Equus caballus RFTN1 (Raftlin, lipid raft linker 1)

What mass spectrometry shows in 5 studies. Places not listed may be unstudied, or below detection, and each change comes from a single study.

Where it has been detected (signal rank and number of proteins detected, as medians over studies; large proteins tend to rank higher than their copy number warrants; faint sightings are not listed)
- endometrium [#950 of 2000 (1 study)]
- left atrium [#1500 of 3100 (3 studies, 610 to 1800)]
- right ventricle [#1800 of 4600 (1 study)]
- right atrium [#1800 of 3900 (2 studies, 1600 to 2000)]
- deep digital flexor tendon [#2000 of 3900 (1 study)]
- left ventricle [#1900 of 3600 (2 studies, 1800 to 2000)]
- superficial digital flexor tendon [#2400 of 4600 (1 study)]
- common digital extensor tendon [#2300 of 3800 (1 study)]